Vitis vinifera VIT_05s0051g00720 (acetyl-CoA C-acyltransferase) [D7TS82]

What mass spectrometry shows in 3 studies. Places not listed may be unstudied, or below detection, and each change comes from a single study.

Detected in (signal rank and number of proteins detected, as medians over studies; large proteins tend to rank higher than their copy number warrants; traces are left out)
- leaf; rank 440 of 2900 (1 study)
- leaf (Vitis vinifera with Grapevine red blotch virus); rank 470 of 3000 (1 study)
- berry skin; rank 280 of 1000 (1 study)
- berry skin (Vitis vinifera with Vitis berlandieri with Vitis riparia); rank 290 of 1000 (1 study)
- leaf petiole (Vitis vinifera with Grapevine red blotch virus); rank 590 of 4000 (1 study)
- leaf petiole; rank 710 of 3900 (1 study)
- young leaf; rank 590 of 2400 (1 study)
- berry mesocarp; rank 450 of 1400 (1 study)
- young leaf (Vitis vinifera with Grapevine red blotch virus); rank 610 of 2400 (1 study)
- berry skin (Vitis vinifera with Vitis labrusca); rank 540 of 820 (1 study)

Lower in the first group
- veraison vs pre-veraison, in berry mesocarp of Niagara Rosada grapevine: 1.8x (n=3)
- post-veraison vs pre-veraison, in berry mesocarp of Niagara Rosada grapevine: 2.8x (n=3)
- post-veraison vs veraison, in berry mesocarp of Niagara Rosada grapevine: 1.6x (n=3)